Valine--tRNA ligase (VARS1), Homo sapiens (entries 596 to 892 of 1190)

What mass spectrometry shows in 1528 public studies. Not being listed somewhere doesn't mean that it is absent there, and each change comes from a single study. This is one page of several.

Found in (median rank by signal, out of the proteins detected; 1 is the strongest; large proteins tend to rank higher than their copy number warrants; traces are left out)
* hepatic progenitor cells [no. 700 of 3400 (1 study)]
* HSMM-C3 cells [no. 780 of 4100 (1 study)]
* SK-N-SH cells [no. 700 of 3300 (1 study)]
* AML cells [no. 940 of 6000 (3 studies, 470 to 1300)]
* HPAC cells [no. 600 of 2400 (3 studies, 440 to 710)]
* HGEK-16 gingival keratinocytes (Homo sapiens with Aggregatibacter actinomycetemcomitans) [no. 700 of 3300 (1 study)]
* microglia [no. 1000 of 7200 (1 study)]
* thymus [no. 680 of 3100 (1 study)]
* monocytes (Homo sapiens with Zika virus) [no. 660 of 2800 (1 study)]
* transplanted colon organoids [no. 850 of 4700 (1 study)]
* B cells [no. 660 of 2900 (3 studies, 360 to 900)]
* ascending colon [no. 590 of 2300 (1 study)]
* BLM cells [no. 1100 of 7700 (1 study)]
* fibroblastic foci [no. 560 of 2000 (2 studies, 490 to 620)]
* CD8+ CAR-T cells [no. 1000 of 6400 (1 study)]
* neuroepithelial stem cells [no. 710 of 3200 (1 study)]
* premotor cortex [no. 760 of 3700 (1 study)]
* HMy2.C1R cells [no. 1100 of 7700 (1 study)]
* Hs 766T cells [no. 610 of 2400 (2 studies, 560 to 660)]
* SK-MEL-239 cells [no. 860 of 4700 (1 study)]
* hematopoietic stem cells [no. 750 of 3500 (1 study)]
* T24 cells [no. 700 of 3000 (3 studies, 500 to 790)]
* mammary gland [no. 390 of 950 (1 study)]
* HFF cells infected with parasites (Toxoplasma gondii with Homo sapiens) [no. 810 of 4000 (1 study)]
* tumor interstitial fluid [no. 480 of 1400 (2 studies, 220 to 740)]
* kidney tubules [no. 900 of 5000 (1 study)]
* upper respiratory tract swabs (Homo sapiens with Severe acute respiratory syndrome coronavirus 2) [no. 450 of 1200 (1 study)]
* adrenal medulla [no. 630 of 2400 (1 study)]
* pheochromocytoma cells [no. 780 of 3600 (1 study)]
* meningioma [no. 520 of 1600 (2 studies, 430 to 610)]
* colon submucosa/wall [no. 710 of 3000 (1 study)]
* lens [no. 410 of 980 (1 study)]
* colon [no. 850 of 4300 (9 studies, middle half 570 to 1200)]
* proximal tubular epithelial cells [no. 1000 of 6400 (1 study)]
* liver [no. 890 of 4700 (21 studies, middle half 600 to 1200)]
* tumor-associated macrophages [no. 890 of 4700 (2 studies, 740 to 1000)]
* esophageal epithelium [no. 650 of 2500 (1 study)]
* Capan-2 cells [no. 640 of 2400 (3 studies, 560 to 670)]
* skin organoid epidermis [no. 1100 of 7100 (1 study)]
* WI-38 cells [no. 660 of 2500 (1 study)]
* KM12SM cells [no. 1100 of 6700 (1 study)]
* NUGC-4 cells [no. 640 of 2300 (1 study)]
* colon goblet cells [no. 1100 of 6800 (1 study)]
* adipocytes [no. 810 of 3700 (2 studies, 120 to 1500)]
* T-ALL cells [no. 920 of 4800 (2 studies, 660 to 1200)]
* pelvis bone marrow [no. 990 of 5500 (1 study)]
* C1R cells [no. 640 of 2200 (1 study)]
* MO3.13 cells [no. 600 of 2000 (3 studies, 240 to 1300)]
* reticulocytes [no. 460 of 1200 (1 study)]
* breast lobules [no. 410 of 900 (1 study)]
* endometrium [no. 860 of 4000 (1 study)]
* medial ganglionic eminence [no. 380 of 760 (1 study)]
* A375R cells [no. 1000 of 5600 (1 study)]
* head and neck squamous cell carcinoma tumor [no. 1300 of 9200 (1 study)]
* A431 cells [no. 1100 of 6200 (4 studies, 980 to 1700)]
* skin [no. 810 of 3400 (11 studies, middle half 620 to 940)]
* breast cell lines [no. 670 of 2300 (1 study)]
* articular chondrocytes [no. 1200 of 7200 (1 study)]
* epidermis [no. 630 of 2100 (4 studies, 340 to 820)]
* metastatic tumor [no. 630 of 2100 (1 study)]
* iPSC-derived cardioids [no. 950 of 4600 (1 study)]
* pelvis [no. 1000 of 5400 (1 study)]
* left atrial appendage [no. 660 of 2200 (1 study)]
* coronary artery endothelial cells [no. 880 of 3900 (4 studies, 310 to 2800)]
* LX-2 cells [no. 1200 of 7300 (2 studies, 1100 to 1300)]
* skull bone marrow [no. 930 of 4300 (1 study)]
* HK-2 cells [no. 960 of 4600 (2 studies, 600 to 1300)]
* cortical neurons [no. 660 of 2200 (1 study)]
* iPSC-derived dopaminergic neurons [no. 1300 of 8800 (1 study)]
* iPSC-derived macrophages [no. 960 of 4500 (4 studies, 330 to 1400)]
* brain [no. 970 of 4700 (5 studies, 420 to 1200)]
* lung [no. 810 of 3200 (10 studies, middle half 360 to 1100)]
* retina [no. 910 of 4100 (2 studies, 440 to 1400)]
* thyroid [no. 630 of 1900 (3 studies, 500 to 1300)]
* NLF cells [no. 860 of 3600 (1 study)]
* kidney organoids [no. 900 of 3800 (2 studies, 840 to 960)]
* brain organoids (Homo sapiens with Oropouche virus) [no. 1100 of 5200 (1 study)]
* esophagus [no. 770 of 2800 (6 studies, 270 to 1200)]
* EA.hy926 cells [no. 1300 of 7900 (2 studies, 1000 to 1600)]
* sensorimotor cortex [no. 830 of 3200 (1 study)]
* AMO-1 cells [no. 920 of 3900 (2 studies, 880 to 960)]
* SEM cells [no. 1300 of 8100 (1 study)]
* jejunal enterocytes [no. 1200 of 6200 (1 study)]
* dorsal subventricular zone [no. 420 of 770 (1 study)]
* heart left ventricle [no. 980 of 4300 (4 studies, 570 to 2000)]
* MUTZ-3 cells [no. 970 of 4200 (1 study)]
* cerebellar cortex [no. 420 of 790 (1 study)]
* pancreatic ductal adenocarcinoma xenograft (Homo sapiens with Mus musculus) [no. 800 of 2800 (1 study)]
* RMG-1 cells [no. 760 of 2500 (1 study)]
* SCaBER cells [no. 1100 of 5400 (1 study)]
* KM12C cells [no. 1300 of 6800 (1 study)]
* LGG275 astrocytoma cells [no. 1100 of 5300 (1 study)]
* striatum [no. 440 of 840 (1 study)]
* sonicate fluid [no. 800 of 2700 (1 study)]
* mature scar [no. 580 of 1400 (1 study)]
* monocytes [no. 830 of 2900 (4 studies, 460 to 1100)]
* glioblastoma stem cells [no. 840 of 2900 (2 studies, 260 to 1400)]
* Huh7 xenograft tumor (Homo sapiens with Mus musculus) [no. 1000 of 4400 (1 study)]
* distal colon [no. 610 of 1600 (1 study)]
* glomerulus [no. 670 of 1800 (4 studies, 530 to 1600)]
* occipital cortex [no. 970 of 3800 (1 study)]
* kidney [no. 890 of 3200 (7 studies, 220 to 1300)]
* endometrial organoids [no. 520 of 1100 (1 study)]
* high-grade glioma [no. 930 of 3500 (2 studies, 740 to 1100)]
* HepaRG cells [no. 750 of 2200 (3 studies, 370 to 870)]
* hippocampus [no. 1000 of 4200 (3 studies, 480 to 1600)]
* double-positive cells [no. 1200 of 5800 (1 study)]
* NCI-H1650 cells [no. 920 of 3300 (1 study)]
* right atrium [no. 1200 of 5200 (2 studies, 820 to 1500)]
* neurons [no. 1200 of 5800 (1 study)]
* epidermal keratinocytes [no. 810 of 2600 (2 studies, 680 to 930)]
* bone marrow leukemic blasts [no. 740 of 2200 (1 study)]
* cerebellar white matter [no. 480 of 890 (1 study)]
* ileum [no. 950 of 3500 (1 study)]
* frontal cortex [no. 970 of 3700 (5 studies, 790 to 1200)]
* blastocyst [no. 1200 of 5800 (1 study)]
* proximal colon [no. 630 of 1600 (1 study)]
* BEAS-2B cells [no. 810 of 2500 (3 studies, 450 to 1300)]
* gingival crevicular fluid (Homo sapiens with microbial community) [no. 800 of 2500 (1 study)]
* cytotrophoblast progenitor cells [no. 880 of 2900 (1 study)]
* maternal-fetal contact region [no. 570 of 1200 (1 study)]
* intestinal organoid monolayers (Homo sapiens with microbial community) [no. 1300 of 6300 (1 study)]
* middle temporal gyrus [no. 940 of 3200 (1 study)]
* Huh7 cells (Homo sapiens with Zika virus) [no. 700 of 1800 (1 study)]
* N/TERT-1 keratinocytes [no. 1400 of 6900 (1 study)]
* small intestine epithelium [no. 500 of 890 (1 study)]
* cultured adipocytes [no. 1300 of 6000 (1 study)]
* lateral ganglionic eminence [no. 460 of 770 (1 study)]
* adipose-derived stem cells [no. 920 of 3100 (1 study)]
* embryo [no. 580 of 1200 (1 study)]
* BT12 cells [no. 820 of 2400 (1 study)]
* EBC-1 cells [no. 1200 of 5000 (2 studies, 860 to 1500)]
* cardiac organoids [no. 1200 of 5200 (2 studies, 1000 to 1400)]
* patient-derived glioblastoma cells [no. 1100 of 4100 (1 study)]
* vertebra [no. 1300 of 5700 (1 study)]
* blood neutrophils [no. 1100 of 3800 (9 studies, middle half 990 to 1700)]
* umbilical cord blood [no. 800 of 2200 (1 study)]
* BxPC-3 cells [no. 1000 of 3300 (3 studies, 610 to 1000)]
* C3A cells [no. 1000 of 3400 (1 study)]
* LNCaP-abl cells [no. 760 of 1900 (1 study)]
* ventricular zone [no. 890 of 2600 (1 study)]
* CuFi-5 cells [no. 1100 of 3700 (1 study)]
* right atrial appendage [no. 1100 of 3900 (1 study)]
* spinal cord [no. 510 of 820 (1 study)]
* differentiated neurons [no. 1000 of 3200 (1 study)]
* HSC-6 cells [no. 1000 of 3200 (1 study)]
* teratoma [no. 1000 of 3400 (1 study)]
* alveolar type 2 epithelial cells [no. 900 of 2600 (1 study)]
* menstrual blood-derived mesenchymal stem cells [no. 640 of 1300 (1 study)]
* placental villi [no. 1000 of 3200 (1 study)]
* pancreatic duct-like organoids [no. 1200 of 4200 (1 study)]
* naive B cells [no. 770 of 1800 (1 study)]
* visceral adipose tissue [no. 880 of 2400 (2 studies, 690 to 1100)]
* stratum corneum [no. 1100 of 3500 (1 study)]
* C-33 A cells [no. 670 of 1400 (1 study)]
* skeletal muscle [no. 960 of 2700 (11 studies, middle half 870 to 1400)]
* lymph node [no. 820 of 2000 (1 study)]
* RH36 cells [no. 1200 of 4300 (1 study)]
* parietal cortex [no. 1100 of 3700 (1 study)]
* 1411H cells [no. 840 of 2100 (1 study)]
* stem cell-derived islets [no. 1300 of 4700 (1 study)]
* soleus muscle [no. 1300 of 4700 (2 studies, 1200 to 1300)]
* lung alveoli [no. 770 of 1700 (1 study)]
* lung airway cells [no. 720 of 1500 (1 study)]
* duodenum [no. 690 of 1300 (2 studies, 440 to 940)]
* Huh7 cells (Homo sapiens with Dengue virus) [no. 810 of 1800 (1 study)]
* skeletal muscle organoids [no. 570 of 920 (1 study)]
* skin mast cells [no. 1000 of 2900 (1 study)]
* telencephalic organoids [no. 1500 of 5900 (1 study)]
* iPSC-derived midbrain dopaminergic neurons [no. 1600 of 6800 (2 studies, 1100 to 2100)]
* neutrophils [no. 1100 of 3200 (3 studies, 780 to 1600)]
* glomeruli [no. 770 of 1600 (3 studies, 540 to 1200)]
* placental villi (Homo sapiens with Zika virus) [no. 1100 of 3200 (1 study)]
* substantia nigra [no. 1400 of 5000 (2 studies)]
* left atrium [no. 1400 of 5300 (1 study)]
* primary hepatocytes [no. 1400 of 4900 (3 studies, 970 to 1500)]
* choroid plexus organoids [no. 1500 of 6300 (1 study)]
* platelets [no. 1100 of 3300 (6 studies, 860 to 1800)]
* thoracic aorta [no. 1600 of 6800 (1 study)]
* left ventricle myocardium [no. 1000 of 2700 (2 studies, 720 to 1300)]
* temporal cortex [no. 1400 of 4800 (2 studies, 1200 to 1600)]
* trigeminal ganglion [no. 940 of 2300 (1 study)]
* vertebra bone marrow [no. 1400 of 5400 (1 study)]
* subplate [no. 570 of 830 (1 study)]
* bone marrow [no. 1200 of 3800 (2 studies, 450 to 2000)]
* carotid atherosclerotic plaque [no. 1100 of 3000 (2 studies, 810 to 1400)]
* olfactory mucosa [no. 1100 of 3300 (1 study)]
* ovary [no. 1200 of 3600 (2 studies, 1100 to 1300)]
* endometrial stromal cells [no. 710 of 1300 (1 study)]
* anterior lens capsule [no. 1500 of 5500 (1 study)]
* HMEC-1 cells [no. 1200 of 3300 (1 study)]
* OV231 cells [no. 1700 of 7200 (1 study)]
* gastric tumor tissue immune cells [no. 820 of 1600 (1 study)]
* adipose tissue mast cells [no. 1100 of 3000 (1 study)]
* frontal lobe [no. 1100 of 3000 (1 study)]
* BPH1 cells [no. 810 of 1600 (1 study)]
* skin dermal-epidermal junction [no. 620 of 920 (1 study)]
* inner annulus fibrosus [no. 640 of 970 (1 study)]
* CD8+ T cells [no. 1100 of 2600 (3 studies, 650 to 1100)]
* iPSC-derived midbrain progenitor cells [no. 1700 of 6700 (1 study)]
* skull [no. 1300 of 4200 (2 studies, 1300 to 1400)]
* cerebral cortex [no. 1400 of 4600 (6 studies, 490 to 2000)]
* alveoli [no. 780 of 1400 (1 study)]
* AGS cells [no. 1500 of 5300 (3 studies, 970 to 1800)]
* HCT-15 cells [no. 1600 of 5900 (2 studies, 550 to 2700)]
* differentiated SH-SY5Y cells [no. 770 of 1300 (1 study)]
* cardiac fibroblasts [no. 1200 of 3200 (2 studies, 440 to 2000)]
* left ventricle [no. 1500 of 5000 (5 studies, 1100 to 2100)]
* CD4+ CAR-T cells [no. 1500 of 5100 (1 study)]
* nasal secretions [no. 810 of 1400 (1 study)]
* meninges [no. 1200 of 2800 (2 studies, 980 to 1300)]
* hepatocyte-like cells [no. 1300 of 3300 (1 study)]
* amniotic fluid cells [no. 1200 of 2700 (1 study)]
* gastric tumor stroma [no. 880 of 1500 (1 study)]
* urinary bladder [no. 1200 of 3100 (2 studies, 1000 to 1500)]
* Huh7 cells (Homo sapiens with Poliovirus) [no. 950 of 1800 (1 study)]
* terminal ileum [no. 880 of 1500 (1 study)]
* infrarenal aorta [no. 1100 of 2300 (1 study)]
* dorsolateral prefrontal cortex [no. 1200 of 2800 (1 study)]
* gingiva [no. 860 of 1400 (1 study)]
* SCC-25 cells [no. 1300 of 3300 (1 study)]
* gastric tumor tissue [no. 880 of 1500 (1 study)]
* rectal cancer [no. 1400 of 4000 (1 study)]
* CD8+ T cell clones [no. 1200 of 2800 (1 study)]
* bronchoalveolar lavage fluid [no. 1600 of 4600 (1 study)]
* motor cortex [no. 1300 of 3000 (1 study)]
* iPSC-derived skeletal muscle cells [no. 790 of 1200 (1 study)]
* olfactory bulb [no. 1300 of 3000 (2 studies, 960 to 1600)]
* germinal vesicle oocytes [no. 1800 of 6000 (1 study)]
* induced hepatocytes [no. 1800 of 5900 (1 study)]
* tubulointerstitium [no. 850 of 1300 (1 study)]
* anus [no. 1200 of 2600 (1 study)]
* semen [no. 1000 of 1800 (1 study)]
* heart [no. 1600 of 4200 (3 studies, 1000 to 2100)]
* placenta [no. 1100 of 2100 (2 studies, 540 to 1600)]
* 2-cell embryo [no. 1900 of 6100 (1 study)]
* tear fluid [no. 1400 of 3200 (2 studies, 840 to 1900)]
* dermal interstitial fluid [no. 880 of 1300 (1 study)]
* brainstem [no. 1600 of 4000 (1 study)]
* HBLAK cells [no. 1200 of 2400 (1 study)]
* skeletal muscle fibers [no. 1200 of 2400 (4 studies, 1100 to 2200)]
* carotid artery [no. 1200 of 2200 (1 study)]
* temporal lobe [no. 1600 of 3800 (1 study)]
* HCA2 fibroblasts [no. 1100 of 2000 (1 study)]
* seminal vesicle [no. 1100 of 1800 (1 study)]
* cerebellum [no. 1600 of 3700 (5 studies, 460 to 2000)]
* white matter [no. 1600 of 3600 (3 studies, 300 to 1800)]
* myocardium [no. 1400 of 2800 (1 study)]
* prostate [no. 1300 of 2500 (3 studies, 1300 to 1400)]
* cardiac microtissue [no. 1500 of 3300 (1 study)]
* interventricular septum [no. 2000 of 5400 (1 study)]
* appendix [no. 1200 of 2000 (1 study)]
* muscle-tendon tissue [no. 1500 of 3000 (1 study)]
* type 2 skeletal muscle fibers [no. 1200 of 1900 (1 study)]
* femoral artery [no. 1700 of 3600 (1 study)]
* thrombus [no. 1300 of 2300 (1 study)]
* surgical drain fluid [no. 1100 of 1700 (1 study)]
* right ventricle myocardium [no. 1500 of 2600 (1 study)]
* temporal artery [no. 1800 of 4200 (1 study)]
* circulating osteoprogenitor cells [no. 1500 of 2900 (1 study)]
* sputum [no. 1400 of 2200 (2 studies, 1200 to 1500)]
* aortic valve [no. 1900 of 3800 (1 study)]
* medulla oblongata [no. 1600 of 2900 (1 study)]
* occipital artery [no. 2000 of 4200 (1 study)]
* amnion [no. 1500 of 2100 (1 study)]
* subcutaneous adipose tissue [no. 2000 of 3900 (3 studies, 1100 to 2700)]
* mammary xenograft tumor (Homo sapiens with Mus musculus) [no. 2900 of 8100 (1 study)]
* OCI cells [no. 1800 of 2900 (1 study)]
* PEO1 cells [no. 2600 of 6300 (1 study)]
* blood [no. 2000 of 3400 (1 study)]
* intracellular in epithelial cells (Pseudomonas aeruginosa with Homo sapiens) [no. 2400 of 4200 (1 study)]

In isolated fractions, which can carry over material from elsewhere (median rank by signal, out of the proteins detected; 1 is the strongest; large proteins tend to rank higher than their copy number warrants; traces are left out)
* primary NK cells, extracellular vesicles [no. 25 of 1700 (1 study)]
* MDA-MB-231 cells, sheddome supernatant [no. 49 of 2100 (1 study)]
* HCT116 cells, cytoplasm [no. 70 of 3000 (2 studies, 48 to 91)]
* K562 cells, NP-40-soluble fraction [no. 100 of 5400 (1 study)]
* MOLM-13 cells, mitochondria [no. 64 of 2100 (1 study)]
* iPSC-derived cortical neurons, insoluble fraction [no. 90 of 3200 (1 study)]
* MIHA cells, extracellular vesicles [no. 74 of 1800 (1 study)]
* K562 cells, lysosomal insoluble fraction [no. 120 of 3600 (1 study)]
* HEK293 cells, cytosol [no. 120 of 3500 (1 study)]
* breast cancer bone metastatic cells, Dact1 condensates [no. 69 of 1100 (1 study)]
* substantia nigra pars compacta, neuromelanin granules [no. 73 of 1200 (1 study)]
* DiFi cells, extracellular nanoparticles [no. 84 of 1300 (1 study)]
* HEK293 cells, soluble fraction [no. 150 of 4300 (1 study)]
* NCI-H358 cells in decellularized lung scaffold, extracellular matrix extract (Homo sapiens with Rattus norvegicus) [no. 130 of 3000 (1 study)]
* U2OS cells, mitochondria [no. 120 of 2100 (1 study)]
* MOLM-14 cells, extracellular vesicles [no. 140 of 2800 (1 study)]
* RPMI 8226 cells, cell surface [no. 150 of 2900 (2 studies, 140 to 160)]
* SHEP21N cells, membranes [no. 170 of 3200 (1 study)]
* MHCC97L cells, extracellular vesicles [no. 120 of 1500 (1 study)]
* L363 cells, cell surface [no. 170 of 3000 (1 study)]
* MHCCLM3 cells, extracellular vesicles [no. 120 of 1500 (1 study)]
* KOPN-8 cells, cell surface [no. 160 of 2100 (1 study)]
* pancreatic cancer cell lines, cell surface [no. 210 of 3600 (1 study)]
* Expi293F cells, extracellular vesicles [no. 200 of 2900 (1 study)]
* lung cancer cell lines, culture medium [no. 250 of 4100 (1 study)]
* fibroblasts, cytosol (Homo sapiens with Murine respirovirus) [no. 300 of 5900 (1 study)]